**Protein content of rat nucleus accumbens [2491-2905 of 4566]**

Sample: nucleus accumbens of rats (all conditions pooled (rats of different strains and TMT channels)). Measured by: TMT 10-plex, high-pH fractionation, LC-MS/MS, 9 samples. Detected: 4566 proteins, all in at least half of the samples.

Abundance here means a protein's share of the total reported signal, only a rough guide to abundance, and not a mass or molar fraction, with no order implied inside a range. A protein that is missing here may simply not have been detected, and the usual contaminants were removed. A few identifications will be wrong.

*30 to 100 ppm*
A0A0G2JSQ4
A0A0G2K226
A0A0G2K8Q8
Angio-associated, migratory cell protein (Aamp)
Alanyl-tRNA editing protein Aarsd1 (Aarsd1)
Iron-sulfur clusters transporter ABCB7, mitochondrial (Abcb7)
Acetyl-CoA acetyltransferase, cytosolic (Acat2)
ADAM metallopeptidase domain 11 (Adam11)
Double-stranded RNA-specific adenosine deaminase (Adar)
Adhesion G protein-coupled receptor B1 (Adgrb1)
ADP-ribosylhydrolase ARH1 (Adprh)
ArfGAP with FG repeats 2 (Agfg2)
1-acyl-sn-glycerol-3-phosphate acyltransferase delta (Agpat4)
Alsin (Als2)
Acidic leucine-rich nuclear phosphoprotein 32 family member B (Anp32b)
Brefeldin A-inhibited guanine nucleotide-exchange protein 2 (Arfgef2)
E3 ubiquitin-protein ligase ARIH1 (Arih1)
Armadillo repeat-containing protein 1 (Armc1)
Arpp21
TMEM9 domain family, member B (Ascl3)
Caytaxin (Atcay)
ATP synthase F(0) complex subunit g, mitochondrial (Atp5mg)
BCL2-associated transcription factor 1, isoform CRA_a (Bclaf1)
BLOC-1-related complex subunit 5 (Borcs5)
Complement component 1 Q subcomponent-binding protein, mitochondrial (C1qbp)
Voltage-dependent calcium channel gamma-8 subunit (Cacng8)
Calcium/calmodulin-dependent protein kinase kinase 2 (Camkk2)
Guided entry of tail-anchored proteins factor CAMLG (Camlg)
Histone-arginine methyltransferase CARM1 (Carm1)
Probable cysteine--tRNA ligase, mitochondrial (Cars2)
Cocaine- and amphetamine-regulated transcript protein (Cartpt)
Catalase (Cat)
E3 ubiquitin-protein ligase CBL (Cbl)
Cbr1
Coiled-coil domain-containing protein 127 (Ccdc127)
CD82 antigen (Cd82)
Cell division cycle 5-like protein (Cdc5l)
Calcium homeostasis endoplasmic reticulum protein (Cherp)
Charged multivesicular body protein 7 (Chmp7)
N-chimaerin (Chn1)
Canopy FGF signaling regulator 2 (Cnpy2)
Contactin-3 (Cntn3)
Coatomer subunit gamma-2 (Copg2)
Coatomer subunit zeta (Copz1)
Cytochrome c oxidase subunit 7A2, mitochondrial (Cox7a2)
Alpha-crystallin B chain (Cryab)
Cold shock domain-containing protein C2 (Csdc2)
Procathepsin L (Ctsl)
Protein CutA (Cuta)
NADH-cytochrome b5 reductase 3 (Cyb5r3)
Dishevelled associated activator of morphogenesis 2 (Daam2)
DDHD domain containing 2 (Ddhd2)
Protein DEK (Dek)
DENN domain containing 1A (Dennd1a)
Diacylglycerol kinase zeta (Dgkz)
DnaJ homolog subfamily C member 2 (Dnajc2)
DnaJ homolog subfamily C member 8 (Dnajc8)
Protein dpy-30 homolog (Dpy30)
Dual specificity tyrosine-phosphorylation-regulated kinase 1A (Dyrk1a)
endothelin-converting enzyme 1 (Ece2)
Eukaryotic elongation factor, selenocysteine-tRNA-specific (Eefsec)
Efnb2
Eukaryotic initiation factor 4A-III (Eif4a3)
ER membrane protein complex subunit 8 (Emc8)
Mammalian ependymin-related protein 1 (Epdr1)
Epoxide hydrolase 1 (Ephx1)
Endoplasmic reticulum metallopeptidase 1 (Ermp1)
Extended synaptotagmin-2 (Esyt2)
Ena/VASP-like protein (Evl)
Nuclease EXOG, mitochondrial (Exog)
Fumarylacetoacetase (Fah)
Fas apoptotic inhibitory molecule 1 (Faim)
Fibp protein (Fibp)
Formin 2 (Fmn2)
Fibrous sheath-interacting protein 2 (Fsip2)
Far upstream element binding protein 3 (Fubp3)
Gamma-aminobutyric acid receptor-associated protein-like 1 (Gabarapl1)
Gamma-aminobutyric acid receptor subunit alpha-2 (Gabra2)
Galactokinase (Galk1)
Vitamin D-binding protein (Gc)
Grancalcin (Gca)
Golgi associated, gamma adaptin ear containing, ARF binding protein 1 (Gga1)
Glutathione hydrolase 7 (Ggt7)
GMP reductase (Gmpr2)
Glutamate receptor ionotropic, kainate 2 (Grik2)
G protein-coupled receptor kinase 6 (Grk6)
Glycogen [starch] synthase, muscle (Gys1)
Potassium/sodium hyperpolarization-activated cyclic nucleotide-gated channel 2 (Hcn2)
Protein deacetylase HDAC6 (Hdac6)
HECT-type E3 ubiquitin transferase (Hecw2)
Beta-hexosaminidase subunit alpha (Hexa)
Heterogeneous nuclear ribonucleoprotein U-like 1 (Hnrnpul1)
Hook3
Hypk
Insulin-degrading enzyme (Ide)
Cation-independent mannose-6-phosphate receptor (Igf2r)
Protein Red (Ik)
Inositol polyphosphate-5-phosphatase F (Inpp5f)
Interactor protein for cytohesin exchange factors 1 (Ipcef1)
Integrin subunit alpha 6 (Itga6)
Integral membrane protein 2B (Itm2b)
Junctional cadherin 5 associated (Jcad)
Jupiter microtubule associated homolog 1 (Jpt1)
Kalirin (Kalrn)
Potassium voltage-gated channel subfamily A member 2 (Kcna2)
KIAA1549 homolog (Kiaa1549)
Keratin, type II cytoskeletal 8 (Krt8)
Endoribonuclease LACTB2 (Lactb2)
Leucine carboxyl methyltransferase 1 (Lcmt1)
Lingo1
Volume-regulated anion channel subunit LRRC8A (Lrrc8a)
LSM2 homolog, U6 small nuclear RNA and mRNA degradation associated (Lsm2)
ADP-ribose glycohydrolase MACROD1 (Macrod1)
Mitogen-activated protein kinase 8 (Mapk8)
Muscleblind-like protein 2 (Mbnl2)
LRP chaperone MESD (Mesd)
Protein MON2 homolog (Mon2)
Mannose-6-phosphate isomerase (Mpi)
Large ribosomal subunit protein bL21m (Mrpl21)
Mitochondrial ribosomal protein S35 (Mrps35)
Methionine-R-sulfoxide reductase B2, mitochondrial (Msrb2)
Major vault protein (Mvp)
Unconventional myosin-IXa (Myo9a)
N-terminal amino-acid N(alpha)-acetyltransferase NatA (Naa10)
Naca protein (Naca)
Alpha-N-acetylgalactosaminidase (Naga)
BOS complex subunit NCLN (Ncln)
NADPH-dependent diflavin oxidoreductase 1 (Ndor1)
Protein NDRG4 (Ndrg4)
NADH dehydrogenase [ubiquinone] 1 alpha subcomplex subunit 11 (Ndufa11)
NADH dehydrogenase [ubiquinone] 1 alpha subcomplex subunit 3 (Ndufa3)
NADH dehydrogenase [ubiquinone] 1 beta subcomplex subunit 7 (Ndufb7)
Nebulette (Nebl)
Neudesin (Nenf)
Protein Niban 2 (Niban2)
Glycylpeptide N-tetradecanoyltransferase 1 (Nmt1)
N-acetylneuraminate lyase (Npl)
Nuclear protein localization protein 4 homolog (Nploc4)
Negative regulator of ubiquitin-like proteins 1 (Nub1)
Cleavage and polyadenylation specificity factor subunit 5 (Nudt21)
ADP-ribose pyrophosphatase, mitochondrial (Nudt9)
Oxysterol-binding protein (Osbpl9)
Embryonic polyadenylate-binding protein 2 (Pabpn1l)
Protocadherin 9 (Pcdh9)
Peroxisomal biogenesis factor 19 (Pex19)
Phosphoethanolamine/phosphocholine phosphatase 1 (Phospho1)
GPI-anchor transamidase component PIGS (Pigs)
Phosphatidylinositol 3-kinase regulatory subunit alpha (Pik3r1)
1-phosphatidylinositol 4,5-bisphosphate phosphodiesterase beta-4 (Plcb4)
Plasminogen receptor (KT) (Plgrkt)
PNMA family member 8B (Pnma8b)
Pyridoxine-5'-phosphate oxidase (Pnpo)
inorganic diphosphatase (Ppa2)
Protein phosphatase 1E (Ppm1e)
Serine/threonine-protein phosphatase (Ppp3cc)
Pre-mRNA-splicing factor 38B (Prpf38b)
Proline rich 36 (Prr36)
Proteasome 26S subunit, non-ATPase 7 (Psmd7)
Prostaglandin F2 receptor negative regulator (Ptgfrn)
Receptor-type tyrosine-protein phosphatase-like N (Ptprn)
Queuosine 5'-phosphate N-glycosylase/hydrolase (Qng1)
Ras-related protein Rab-15 (Rab15)
Ras-related protein Rab-23 (Rab23)
Ras-related protein Rab-27B (Rab27b)
Ras-related protein Rab-28 (Rab28)
Rab2b
Ras-related protein Rab-4A (Rab4a)
small monomeric GTPase (Rab5c)
Rab GTPase-binding effector protein 2 (Rabep2)
Ras GTPase-activating protein 1 (Rasa1)
Ras GTPase-activating protein 3 (Rasa3)
RAS guanyl-releasing protein 2 (Rasgrp2)
RNA-binding protein 4B (Rbm4b)
Retinol dehydrogenase 14 (Rdh14)
Uncharacterized protein C6orf136 homolog (RGD1302996)
Ras and Rab interactor 1 (Rin1)
RING finger protein 141 (Rnf141)
mRNA cap guanine-N(7) methyltransferase (Rnmt)
Replication protein A 32 kDa subunit (Rpa2)
Large ribosomal subunit protein eL20 (Rpl18a)
Ribosomal protein L22-like 2 (Rpl22l2)
Large ribosomal subunit protein eL27 (Rpl27)
non-specific serine/threonine protein kinase (Rps6kc1)
Reticulon-4 receptor-like 2 (Rtn4rl2)
Serine--tRNA ligase, mitochondrial (Sars2)
Actin-histidine N-methyltransferase (Setd3)
Mitochondrial glutamate carrier 2 (Slc25a18)
Slc30a9
Zinc transporter SLC39A7 (Slc39a7)
Sodium-dependent proline transporter (Slc6a7)
Smarca5
SWI/SNF related, matrix associated, actin dependent regulator of chromatin, subfamily c, member 2 (Smarcc2)
Structural maintenance of chromosomes protein 1A (Smc1a)
Structural maintenance of chromosomes protein 3 (Smc3)
SMCR8-C9orf72 complex subunit (Smcr8)
SNF-related serine/threonine-protein kinase (Snrk)
Sortilin (Sort1)
SPARC (Sparc)
Cytospin-A (Specc1l)
Spire-type actin nucleation factor 1 (Spire1)
Serine/arginine repetitive matrix 2 (Srrm2)
Stathmin-4 (Stmn4)
Dolichyl-diphosphooligosaccharide--protein glycosyltransferase subunit STT3B (Stt3b)
Syntaxin-17 (Stx17)
Syntaxin-binding protein 5 (Stxbp5)
Sulfotransferase 1 family member D1 (Sult1d1)
RING-type E3 ubiquitin transferase (Syvn1)
Serine/threonine-protein kinase TAO2 (Taok2)
TBC1 domain family, member 15 (Tbc1d15)
Tudor and KH domain containing (Tdrkh)
Calcineurin B homologous protein 3 (Tesc)
Thrombospondin type-1 domain-containing protein 7A (Thsd7a)
Tiam1
Triokinase/FMN cyclase (Tkfc)
Transmembrane emp24 domain-containing protein 9 (Tmed9)
Cell cycle control protein 50A (Tmem30a)
TP53-binding protein 1 (Tp53bp1)
Trophoblast glycoprotein (Tpbg)
Tumor protein D52-like 1 (Tpd52l1)
E3 ubiquitin-protein ligase TRIM32 (Trim32)
E3 ubiquitin-protein ligase TRIM9 (Trim9)
Tuberin (Tsc2)
Tetraspanin (Tspan8)
Tubulin gamma chain (Tubg2)
Thioredoxin reductase 2, mitochondrial (Txnrd2)
U2 snRNP-associated SURP domain containing (U2surp)
UDP-N-acetylhexosamine pyrophosphorylase-like protein 1 (Uap1l1)
Ubiquitin-conjugating enzyme E2 D1 (Ube2d1)
Ubiquitin-conjugating enzyme E2 Z (Ube2z)
Ubiquitin-protein ligase E3C (Ube3c)
Ubiquitin-like protein 5 (Ubl5)
Ubiquilin 2 (Ubqln2)
E3 UFM1-protein ligase 1 (Ufl1)
Ubiquinol-cytochrome-c reductase complex assembly factor 2 (Uqcc2)
Ubiquitin carboxyl-terminal hydrolase 15 (Usp15)
Ubiquitin carboxyl-terminal hydrolase (Usp32)
Vesicle transport through interaction with t-SNAREs homolog 1A (Vti1a)
WASH complex subunit 2C (Washc2c)
WD repeat-containing protein 44 (Wdr44)
WAS/WASL-interacting protein family member 3 (Wipf3)
Zinc fingers and homeoboxes protein 1 (Zhx1)
Zinc finger MYM-type containing 3 (Zmym3)

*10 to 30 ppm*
A0A0G2JTW9
Acetoacetyl-CoA synthetase (Aacs)
Mth938 domain-containing protein (Aamdc)
Arf-GAP with coiled-coil, ANK repeat and PH domain-containing protein 2 (Acap2)
Angiotensin-converting enzyme (Ace)
Apoptotic chromatin condensation inducer in the nucleus (Acin1)
Peroxisomal acyl-coenzyme A oxidase 1 (Acox1)
Adhesion G protein-coupled receptor B3 (Adgrb3)
Adenylate kinase 4, mitochondrial (Ak4)
A-kinase anchor protein 1, mitochondrial (Akap1)
AKT1 substrate 1 (Akt1s1)
RAC-gamma serine/threonine-protein kinase (Akt3)
Anoctamin (Ano10)
Annexin A1 (Anxa1)
Amyloid beta precursor like protein 1 (Aplp1)
ADP-ribosylation factor 6 (Arf6)
Rho guanine nucleotide exchange factor 12 (Arhgef12)
Acetylserotonin O-methyltransferase-like (Asmtl)
Ubiquitin-like modifier-activating enzyme ATG7 (Atg7)
Autophagy-related protein 9A (Atg9a)
Baculoviral IAP repeat-containing 6 (Birc6)
BTB/POZ domain-containing protein 8 (Btbd8)
BUB3 mitotic checkpoint protein (Bub3)
Voltage-dependent L-type calcium channel subunit beta-3 (Cacnb3)
Non-muscle caldesmon (Cald1)
Caskin-2 (Caskin2)
Coiled-coil domain containing 12 (Ccdc12)
CD99 antigen-like protein 2 (Cd99l2)
Cadherin 10 (Cdh10)
Cold-inducible RNA-binding protein (Cirbp)
H(+)/Cl(-) exchange transporter 7 (Clcn7)
Claudin domain containing 1 (Cldnd1)
C-type lectin domain family 2 member L (Clec2l)
Collagen alpha-1(I) chain (Col1a1)
Catechol-O-methyltransferase domain containing 1 (Comtd1)
NADPH-dependent 3-demethoxyubiquinone 3-hydroxylase, mitochondrial (Coq7)
Cytochrome c oxidase subunit 6A1, mitochondrial (Cox6a1)
Copine-4 (Cpne4)
Cleavage and polyadenylation specificity factor subunit 6 (Cpsf6)
Protein CUSTOS (Custos)
Small ribosomal subunit protein mS29 (Dap3)
DAZ-associated protein 1 (Dazap1)
Probable ATP-dependent RNA helicase DDX46 (Ddx46)
Diacylglycerol kinase alpha (Dgka)
Dystrobrevin (Dtna)
Eukaryotic translation initiation factor 1 (Eif1)
Elongator complex protein 3 (Elp3)
ER membrane protein complex subunit 2 (Emc2)
Ephrin type-A receptor 7 (Epha7)
S-formylglutathione hydrolase (Esd)
F7FA68
Family with sequence similarity 171, member B (Fam171b)
F-box only protein 6 (Fbxo6)
Fasciculation and elongation protein zeta-1 (Fez1)
Fkbp5
Formin-like 1 (Fmnl1)
Fragile X messenger ribonucleoprotein 1 (Fmr1)
G6pc
Polypeptide N-acetylgalactosaminyltransferase (Galnt16)
Polypeptide N-acetylgalactosaminyltransferase (Galnt2)
Glucosylceramidase (Gba)
gamma-glutamylcyclotransferase (Ggct)
Glycine cleavage system P protein (Gldc)
Gmppb
Guanylate cyclase soluble subunit alpha-2 (Gucy1a2)
Histone H2A (H2afy2)
Very-long-chain (3R)-3-hydroxyacyl-CoA dehydratase (Hacd3)
Holocytochrome c-type synthase (Hccs)
5'-deoxynucleotidase HDDC2 (Hddc2)
Hepatoma-derived growth factor-related protein 2 (Hdgfl2)
HECT-type E3 ubiquitin transferase (Herc2)
Estradiol 17-beta-dehydrogenase 11 (Hsd17b11)
Hydroxypyruvate isomerase (Hyi)
IgLON family member 5 (Iglon5)
Kv channel-interacting protein 4 (Kcnip4)
KH domain-containing, RNA-binding, signal transduction-associated protein 3 (Khdrbs3)
Laminin subunit alpha 2 (Lama2)
Leucine-rich repeat LGI family, member 3 (Lgi3)
LIM and senescent cell antigen-like-containing domain protein (Lims1)
Signal recognition particle subunit SRP72 (LOC100910272)
Ubiquitin carboxyl-terminal hydrolase (LOC100912059)
Leucine-rich repeat flightless-interacting protein 2 (Lrrfip2)
Leucine zipper putative tumor suppressor 3 (Lzts3)
Microtubule-associated protein 1S (Map1s)
Dual specificity mitogen-activated protein kinase kinase 7 (Map2k7)
Calcium uptake protein 3, mitochondrial (Micu3)
Mitochondrial dynamics protein MID51 (Mief1)
Mitochondrial intermediate peptidase (Mipep)
Protein MIX23 (Mix23)
MOB-like protein phocein (Mob4)
Large ribosomal subunit protein bL12m (Mrpl12)
Small ribosomal subunit protein mS40 (Mrps18b)
RNA-binding protein Musashi homolog 1 (Msi1)
NADH-ubiquinone oxidoreductase chain 4 (Mt-nd4)
S-methyl-5-thioadenosine phosphorylase (Mtap)
phosphatidylinositol-3,5-bisphosphate 3-phosphatase (Mtmr1)
Myotrophin (Mtpn)
Mitochondrial transcription rescue factor 1 (Mtres1)
Diphosphomevalonate decarboxylase (Mvd)
N-alpha-acetyltransferase 25, NatB auxiliary subunit (Naa25)
Acyl-coenzyme A diphosphatase NUDT19 (Nudt19)
Protein numb homolog (Numb)
Opalin (Opalin)
Oxysterol-binding protein (Osbp2)
tRNA N6-adenosine threonylcarbamoyltransferase (Osgep)
Putative monooxygenase p33MONOX (P33monox)
Bifunctional phosphoribosylaminoimidazole carboxylase/phosphoribosylaminoimidazole succinocarboxamide synthetase (Paics)
Poly [ADP-ribose] polymerase (Parp14)
Thioredoxin domain containing 15 (Pcbd2)
Pcyox1l protein (Pcyox1l)
Programmed cell death protein 6 (Pdcd6)
Phosducin-like protein 3 (Pdcl3)
[Pyruvate dehydrogenase (acetyl-transferring)] kinase isozyme 1, mitochondrial (Pdk1)
PDZ and LIM domain protein 5 (Pdlim5)
Prefoldin subunit 6 (Pfdn6)
PHD finger-like domain-containing protein 5A (Phf5a)
Phosphorylase b kinase regulatory subunit alpha, skeletal muscle isoform (Phka1)
Phosphatidylinositol 3-kinase catalytic subunit type 3 (Pik3c3)
Phosphatidylinositol 4-phosphate 5-kinase type-1 alpha (Pip5k1a)
cAMP-dependent protein kinase inhibitor alpha (Pkia)
Serum paraoxonase/arylesterase 2 (Pon2)
Peptidyl-prolyl cis-trans isomerase G (Ppig)
Peptidyl-prolyl cis-trans isomerase (Ppih)
Peptidyl-prolyl cis-trans isomerase (Ppil1)
Protein phosphatase 1F (Ppm1f)
Serine/threonine-protein phosphatase 2A 55 kDa regulatory subunit B gamma isoform (Ppp2r2c)
Protein phosphatase (Pptc7)
5'-AMP-activated protein kinase subunit beta-2 (Prkab2)
cAMP-dependent protein kinase type I-beta regulatory subunit (Prkar1b)
Protein kinase C (Prkce)
Pre-mRNA-processing factor 40 homolog A (Prpf40a)
Protein PRRC2A (Prrc2a)
26S proteasome non-ATPase regulatory subunit 10 (Psmd10)
Polypyrimidine tract-binding protein 1 (Ptbp1)
Ras-related protein Rab-21 (Rab21)
RAB24, member RAS oncogene family (Rab24)
Ras-related protein Rab-5A (Rab5a)
E3 SUMO-protein ligase RanBP2 (Ranbp2)
Pre-mRNA-splicing factor RBM22 (Rbm22)
RNA-binding protein 8A (Rbm8a)
RALBP1 associated Eps domain containing 2 (Reps2)
Regulator of G-protein signaling 6 (Rgs6)
Rho-associated protein kinase 1 (Rock1)
Small ribosomal subunit protein uS10 (Rps20)
Small ribosomal subunit protein eS27 (Rps27/Rps27l)
ribonucleoside-diphosphate reductase (Rrm2b)
Lysosome membrane protein 2 (Scarb2)
Short chain dehydrogenase/reductase family 39U, member 1 (Sdr39u1)
Sh2d5
Mitochondrial coenzyme A transporter SLC25A42 (Slc25a42)
SWI/SNF related, matrix associated, actin dependent regulator of chromatin, subfamily a, member 2 (Smarca2)
Small nuclear ribonucleoprotein Sm D3 (Snrpd3)
Translocon-associated protein subunit delta (Ssr4)
Stomatin-like protein 2, mitochondrial (Stoml2)
Striatin-interacting protein 1 (Strip1)
Synaptojanin-2-binding protein (Synj2bp)
TBC domain-containing protein kinase-like protein (Tbck)
F-box-like/WD repeat-containing protein TBL1XR1 (Tbl1xr1)
FAST kinase domain-containing protein 4 (Tbrg4)
Mitochondrial import inner membrane translocase subunit Tim21 (Timm21)
Tmem132b
TNF alpha induced protein 8 like 3 (Tnfaip8l3)
Trafficking protein particle complex subunit 8 (Trappc8)
Tetraspanin 6 (Tspan6)
Thiosulfate sulfurtransferase like domain containing 3 (Tstd3)
Ubiquitin conjugation factor E4 A (Ube4a)
Ubiquitin carboxyl-terminal hydrolase 39 (Usp39)
Spermatogenesis-defective protein 39 homolog (Vipas39)
Vacuolar protein sorting 13 homolog D (Vps13d)
von Willebrand factor A domain containing 5B1 (Vwa5b1)
WD repeat domain 17 (Wdr17)
Zinc finger CCCH-type containing 7B (Zc3h7b)
Palmitoyltransferase ZDHHC5 (Zdhhc5)